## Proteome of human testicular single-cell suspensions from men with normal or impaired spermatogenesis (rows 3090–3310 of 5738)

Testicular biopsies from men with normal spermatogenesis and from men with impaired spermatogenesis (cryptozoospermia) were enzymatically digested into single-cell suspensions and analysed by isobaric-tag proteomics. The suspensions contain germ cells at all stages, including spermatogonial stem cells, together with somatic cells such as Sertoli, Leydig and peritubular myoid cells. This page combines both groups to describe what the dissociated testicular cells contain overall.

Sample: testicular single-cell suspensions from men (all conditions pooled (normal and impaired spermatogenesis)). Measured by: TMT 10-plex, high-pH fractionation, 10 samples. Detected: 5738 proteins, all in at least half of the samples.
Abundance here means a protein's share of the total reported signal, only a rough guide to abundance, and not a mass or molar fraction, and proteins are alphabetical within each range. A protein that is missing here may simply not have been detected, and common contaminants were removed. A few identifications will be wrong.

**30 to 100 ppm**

| symbol | protein id | protein |
| --- | --- | --- |
| ABCC1 | P33527 | Multidrug resistance-associated protein 1 |
| ABHD12 | Q8N2K0 | Lysophosphatidylserine lipase ABHD12 |
| ACSL4 | O60488 | Long-chain-fatty-acid--CoA ligase 4 |
| ACSS2 | Q9NR19 | Acetyl-coenzyme A synthetase, cytoplasmic |
| ADA | P00813 | Adenosine deaminase |
| ADAM30 | Q9UKF2 | Disintegrin and metalloproteinase domain-containing protein 30 |
| AGA | P20933 | N(4)-(beta-N-acetylglucosaminyl)-L-asparaginase |
| AIDA | Q96BJ3 | Axin interactor, dorsalization-associated protein |
| ALDH1L2 | Q3SY69 | Mitochondrial 10-formyltetrahydrofolate dehydrogenase |
| ANKRD28 | O15084 | Serine/threonine-protein phosphatase 6 regulatory ankyrin repeat subunit A |
| ANO6 | Q4KMQ2 | Anoctamin-6 |
| AP1S1 | P61966 | AP-1 complex subunit sigma-1A |
| APOD | P05090 | Apolipoprotein D |
| APP | P05067 | Amyloid-beta precursor protein |
| ARIH2 | O95376 | E3 ubiquitin-protein ligase ARIH2 |
| ARL6IP5 | O75915 | PRA1 family protein 3 |
| ARPP19 | P56211 | cAMP-regulated phosphoprotein 19 |
| ATP2B1 | P20020 | Plasma membrane calcium-transporting ATPase 1 |
| ATP5ME | P56385 | ATP synthase F(0) complex subunit e, mitochondrial |
| ATP6V0A1 | Q93050 | V-type proton ATPase 116 kDa subunit a 1 |
| B2M | P61769 | Beta-2-microglobulin |
| BABAM1 | Q9NWV8 | BRISC and BRCA1-A complex member 1 |
| BAG1 | Q99933 | BAG family molecular chaperone regulator 1 |
| BCCIP | Q9P287 | BRCA2 and CDKN1A-interacting protein |
| BNIP3L | O60238 | BCL2/adenovirus E1B 19 kDa protein-interacting protein 3-like |
| BOLA3 | Q53S33 | BolA-like protein 3 |
| BPHL | Q86WA6 | Serine hydrolase BPHL |
| CALR3 | Q96L12 | Calreticulin-3 |
| CCNH | P51946 | Cyclin-H |
| CCNK | O75909 | Cyclin-K |
| CD44 | P16070 | CD44 antigen |
| CDC16 | Q13042 | Cell division cycle protein 16 homolog |
| CDC34 | P49427 | Ubiquitin-conjugating enzyme E2 R1 |
| CDC42BPA | Q5VT25 | Serine/threonine-protein kinase MRCK alpha |
| CEP112 | Q8N8E3 | Centrosomal protein of 112 kDa |
| CERS3 | Q8IU89 | Ceramide synthase 3 |
| CISD1 | Q9NZ45 | CDGSH iron-sulfur domain-containing protein 1 |
| CLASP2 | O75122 | CLIP-associating protein 2 |
| CLDN11 | O75508 | Claudin-11 |
| CNPY2 | Q9Y2B0 | Protein canopy homolog 2 |
| COA3 | Q9Y2R0 | Cytochrome c oxidase assembly factor 3 homolog, mitochondrial |
| COMMD1 | Q8N668 | COMM domain-containing protein 1 |
| COPZ1 | P61923 | Coatomer subunit zeta-1 |
| CORO2A | Q92828 | Coronin-2A |
| COX6B1 | P14854 | Cytochrome c oxidase subunit 6B1 |
| CYP4X1 | Q8N118 | Cytochrome P450 4X1 |
| DAP | P51397 | Death-associated protein 1 |
| DERL1 | Q9BUN8 | Derlin-1 |
| DHX32 | Q7L7V1 | Putative pre-mRNA-splicing factor ATP-dependent RNA helicase DHX32 |
| DHX8 | Q14562 | ATP-dependent RNA helicase DHX8 |
| DNAJB9 | Q9UBS3 | DnaJ homolog subfamily B member 9 |
| DNTTIP1 | Q9H147 | Deoxynucleotidyltransferase terminal-interacting protein 1 |
| DPF2 | Q92785 | Zinc finger protein ubi-d4 |
| DYNLL2 | Q96FJ2 | Dynein light chain 2, cytoplasmic |
| EFHD1 | Q9BUP0 | EF-hand domain-containing protein D1 |
| EIF2B5 | Q13144 | Translation initiation factor eIF2B subunit epsilon |
| EMC7 | Q9NPA0 | Endoplasmic reticulum membrane protein complex subunit 7 |
| EML3 | Q32P44 | Echinoderm microtubule-associated protein-like 3 |
| ENPP1 | P22413 | Ectonucleotide pyrophosphatase/phosphodiesterase family member 1 |
| ENTHD1 | Q8IYW4 | ENTH domain-containing protein 1 |
| ENTPD2 | Q9Y5L3 | Ectonucleoside triphosphate diphosphohydrolase 2 |
| EP400 | Q96L91 | E1A-binding protein p400 |
| EPB41L1 | Q9H4G0 | Band 4.1-like protein 1 |
| EPN1 | Q9Y6I3 | Epsin-1 |
| ESF1 | Q9H501 | ESF1 homolog |
| ESPN | B1AK53 | Espin |
| EXOSC8 | Q96B26 | Exosome complex component RRP43 |
| FAM118B | Q9BPY3 | Protein FAM118B |
| FARP2 | O94887 | FERM, ARHGEF and pleckstrin domain-containing protein 2 |
| FBLIM1 | Q8WUP2 | Filamin-binding LIM protein 1 |
| FCHO2 | Q0JRZ9 | F-BAR domain only protein 2 |
| FHL2 | Q14192 | Four and a half LIM domains protein 2 |
| FKBP7 | Q9Y680 | Peptidyl-prolyl cis-trans isomerase FKBP7 |
| GALM | Q96C23 | Galactose mutarotase |
| GARIN4 | Q8IYT1 | Golgi-associated RAB2 interactor protein 4 |
| GCDH | Q92947 | Glutaryl-CoA dehydrogenase, mitochondrial |
| GCNA | Q96QF7 | Germ cell nuclear acidic protein |
| GEMIN4 | P57678 | Gem-associated protein 4 |
| GHITM | Q9H3K2 | Growth hormone-inducible transmembrane protein |
| GJA1 | P17302 | Gap junction alpha-1 protein |
| GLUD1 | P00367 | Glutamate dehydrogenase 1, mitochondrial |
| GMFB | P60983 | Glia maturation factor beta |
| GMPPA | Q96IJ6 | Mannose-1-phosphate guanylyltransferase regulatory subunit alpha |
| GNAQ | P50148 | Guanine nucleotide-binding protein G(q) subunit alpha |
| GNL2 | Q13823 | Nucleolar GTP-binding protein 2 |
| GNL3 | Q9BVP2 | Guanine nucleotide-binding protein-like 3 |
| GPCPD1 | Q9NPB8 | Glycerophosphocholine phosphodiesterase GPCPD1 |
| GPHN | Q9NQX3 | Gephyrin |
| GPNMB | Q14956 | Transmembrane glycoprotein NMB |
| GPR89B/GPR89A | P0CG08 | Golgi pH regulator B |
| GRSF1 | Q12849 | G-rich sequence factor 1 |
| GSK3A | P49840 | Glycogen synthase kinase-3 alpha |
| HELLS | Q9NRZ9 | Lymphoid-specific helicase |
| HEMGN | Q9BXL5 | Hemogen |
| HMBS | P08397 | Porphobilinogen deaminase |
| HPX | P02790 | Hemopexin |
| IFT22 | Q9H7X7 | Intraflagellar transport protein 22 homolog |
| JCAD | Q9P266 | Junctional cadherin 5-associated protein |
| KAT7 | O95251 | Histone acetyltransferase KAT7 |
| KIF2B | Q8N4N8 | Kinesin-like protein KIF2B |
| LDAF1 | Q96B96 | Lipid droplet assembly factor 1 |
| LDB3 | O75112 | LIM domain-binding protein 3 |
| LEO1 | Q8WVC0 | RNA polymerase-associated protein LEO1 |
| LIMCH1 | Q9UPQ0 | LIM and calponin homology domains-containing protein 1 |
| LSM6 | P62312 | U6 snRNA-associated Sm-like protein LSm6 |
| LYPLAL1 | Q5VWZ2 | Lysophospholipase-like protein 1 |
| LYRM4 | Q9HD34 | LYR motif-containing protein 4 |
| MACO1 | Q8N5G2 | Macoilin |
| MAGEC2 | Q9UBF1 | Melanoma-associated antigen C2 |
| MAGT1 | Q9H0U3 | Dolichyl-diphosphooligosaccharide--protein glycosyltransferase subunit MAGT1 |
| MAP3K4 | Q9Y6R4 | Mitogen-activated protein kinase kinase kinase 4 |
| MBD3 | O95983 | Methyl-CpG-binding domain protein 3 |
| MCCC1 | Q96RQ3 | Methylcrotonoyl-CoA carboxylase subunit alpha, mitochondrial |
| MEPCE | Q7L2J0 | 7SK snRNA methylphosphate capping enzyme |
| METTL26 | Q96S19 | Methyltransferase-like 26 |
| MINDY3 | Q9H8M7 | Ubiquitin carboxyl-terminal hydrolase MINDY-3 |
| MIPEP | Q99797 | Mitochondrial intermediate peptidase |
| MOB2 | Q70IA6 | MOB kinase activator 2 |
| MRPS7 | Q9Y2R9 | Small ribosomal subunit protein uS7m |
| MTIF2 | P46199 | Translation initiation factor IF-2, mitochondrial |
| MTMR12 | Q9C0I1 | Myotubularin-related protein 12 |
| MTPAP | Q9NVV4 | Poly(A) RNA polymerase, mitochondrial |
| N4BP1 | O75113 | NEDD4-binding protein 1 |
| NAA16 | Q6N069 | N-alpha-acetyltransferase 16, NatA auxiliary subunit |
| NADK2 | Q4G0N4 | NAD kinase 2, mitochondrial |
| NAPRT | Q6XQN6 | Nicotinate phosphoribosyltransferase |
| NDUFA13 | Q9P0J0 | NADH dehydrogenase [ubiquinone] 1 alpha subcomplex subunit 13 |
| NDUFB10 | O96000 | NADH dehydrogenase [ubiquinone] 1 beta subcomplex subunit 10 |
| NECTIN2 | Q92692 | Nectin-2 |
| NEDD8 | Q15843 | Ubiquitin-like protein NEDD8 |
| NEK4 | P51957 | Serine/threonine-protein kinase Nek4 |
| NFXL1 | Q6ZNB6 | NF-X1-type zinc finger protein NFXL1 |
| NMNAT1 | Q9HAN9 | Nicotinamide/nicotinic acid mononucleotide adenylyltransferase 1 |
| NOL11 | Q9H8H0 | Nucleolar protein 11 |
| NTMT1 | Q9BV86 | N-terminal Xaa-Pro-Lys N-methyltransferase 1 |
| NUFIP2 | Q7Z417 | FMR1-interacting protein NUFIP2 |
| OPA3 | Q9H6K4 | Optic atrophy 3 protein |
| ORMDL1/ORMDL2 | Q9P0S3 | ORM1-like protein 1 |
| OS9 | Q13438 | Protein OS-9 |
| PAFAH2 | Q99487 | Platelet-activating factor acetylhydrolase 2, cytoplasmic |
| PAK1 | Q13153 | Serine/threonine-protein kinase PAK 1 |
| PBDC1 | Q9BVG4 | Protein PBDC1 |
| PDK3 | Q15120 | [Pyruvate dehydrogenase (acetyl-transferring)] kinase isozyme 3, mitochondrial |
| PHIP | Q8WWQ0 | PH-interacting protein |
| PHKA2 | P46019 | Phosphorylase b kinase regulatory subunit alpha, liver isoform |
| PIAS2 | O75928 | E3 SUMO-protein ligase PIAS2 |
| PIH1D2 | Q8WWB5 | PIH1 domain-containing protein 2 |
| PLPBP | O94903 | Pyridoxal phosphate homeostasis protein |
| POLD2 | P49005 | DNA polymerase delta subunit 2 |
| POLDIP2 | Q9Y2S7 | Polymerase delta-interacting protein 2 |
| POLR2G | P62487 | DNA-directed RNA polymerase II subunit RPB7 |
| POLR2J3/POLR2J2/POLR2J | Q9H1A7 | DNA-directed RNA polymerase II subunit RPB11-b2 |
| PPP2R5E | Q16537 | Serine/threonine-protein phosphatase 2A 56 kDa regulatory subunit epsilon isoform |
| PRC1 | O43663 | Protein regulator of cytokinesis 1 |
| PRCC | Q92733 | Proline-rich protein PRCC |
| PRSS21 | Q9Y6M0 | Testisin |
| PSMB10 | P40306 | Proteasome subunit beta type-10 |
| PTPN11 | Q06124 | Tyrosine-protein phosphatase non-receptor type 11 |
| PTPN13 | Q12923 | Tyrosine-protein phosphatase non-receptor type 13 |
| PUS7 | Q96PZ0 | Pseudouridylate synthase 7 homolog |
| QKI | Q96PU8 | KH domain-containing RNA-binding protein QKI |
| RABEPK | Q7Z6M1 | Rab9 effector protein with kelch motifs |
| RABGGTB | P53611 | Geranylgeranyl transferase type-2 subunit beta |
| RANBP9 | Q96S59 | Ran-binding protein 9 |
| RBBP5 | Q15291 | Retinoblastoma-binding protein 5 |
| RBM3 | P98179 | RNA-binding protein 3 |
| RBM33 | Q96EV2 | RNA-binding protein 33 |
| RBM46 | Q8TBY0 | Probable RNA-binding protein 46 |
| RBM7 | Q9Y580 | RNA-binding protein 7 |
| RBPMS | Q93062 | RNA-binding protein with multiple splicing |
| RETSAT | Q6NUM9 | All-trans-retinol 13,14-reductase |
| RFC2 | P35250 | Replication factor C subunit 2 |
| RHOG | P84095 | Rho-related GTP-binding protein RhoG |
| RNF114 | Q9Y508 | E3 ubiquitin-protein ligase RNF114 |
| RNF20 | Q5VTR2 | E3 ubiquitin-protein ligase BRE1A |
| RPL11 | P62913 | Large ribosomal subunit protein uL5 |
| RPL35 | P42766 | Large ribosomal subunit protein uL29 |
| RPS16 | P62249 | Small ribosomal subunit protein uS9 |
| RSPH6A | Q9H0K4 | Radial spoke head protein 6 homolog A |
| RTCA | O00442 | RNA 3'-terminal phosphate cyclase |
| S100A8 | P05109 | Protein S100-A8 |
| SAP130 | Q9H0E3 | Histone deacetylase complex subunit SAP130 |
| SCAF1 | Q9H7N4 | Splicing factor, arginine/serine-rich 19 |
| SENP3 | Q9H4L4 | Sentrin-specific protease 3 |
| SEPSECS | Q9HD40 | O-phosphoseryl-tRNA(Sec) selenium transferase |
| SERPINA5 | P05154 | Plasma serine protease inhibitor |
| SERPINB5 | P36952 | Serpin B5 |
| SETDB1 | Q15047 | Histone-lysine N-methyltransferase SETDB1 |
| SIAE | Q9HAT2 | Sialate O-acetylesterase |
| SLC25A21 | Q9BQT8 | Mitochondrial 2-oxodicarboxylate carrier |
| SLC33A1 | O00400 | Acetyl-coenzyme A transporter 1 |
| SNRPD3 | P62318 | Small nuclear ribonucleoprotein Sm D3 |
| SNTB1 | Q13884 | Beta-1-syntrophin |
| SPACA7 | Q96KW9 | Sperm acrosome-associated protein 7 |
| SRM | P19623 | Spermidine synthase |
| SRPK1 | Q96SB4 | SRSF protein kinase 1 |
| SYNM | O15061 | Synemin |
| TBC1D13 | Q9NVG8 | TBC1 domain family member 13 |
| TCEAL5 | Q5H9L2 | Transcription elongation factor A protein-like 5 |
| TCFL5 | Q9UL49 | Transcription factor-like 5 protein |
| THOC1 | Q96FV9 | THO complex subunit 1 |
| TMED7 | Q9Y3B3 | Transmembrane emp24 domain-containing protein 7 |
| TMEM38B | Q9NVV0 | Trimeric intracellular cation channel type B |
| TOMM22 | Q9NS69 | Mitochondrial import receptor subunit TOM22 homolog |
| TRAPPC12 | Q8WVT3 | Trafficking protein particle complex subunit 12 |
| TRIR | Q9BQ61 | Telomerase RNA component interacting RNase |
| TSC1 | Q92574 | Hamartin |
| TUBE1 | Q9UJT0 | Tubulin epsilon chain |
| UBE2L3 | P68036 | Ubiquitin-conjugating enzyme E2 L3 |
| UBE2V2 | Q15819 | Ubiquitin-conjugating enzyme E2 variant 2 |
| UBXN11 | Q5T124 | UBX domain-containing protein 11 |
| UFM1 | P61960 | Ubiquitin-fold modifier 1 |
| UTP18 | Q9Y5J1 | U3 small nucleolar RNA-associated protein 18 homolog |
| WBP2 | Q969T9 | WW domain-binding protein 2 |
| WDR26 | Q9H7D7 | WD repeat-containing protein 26 |
| WDR82 | Q6UXN9 | WD repeat-containing protein 82 |
| YEATS4 | O95619 | YEATS domain-containing protein 4 |
| YTHDC1 | Q96MU7 | YTH domain-containing protein 1 |
| YY1 | P25490 | Transcriptional repressor protein YY1 |
| ZNF516 | Q92618 | Zinc finger protein 516 |
| ZRANB2 | O95218 | Zinc finger Ran-binding domain-containing protein 2 |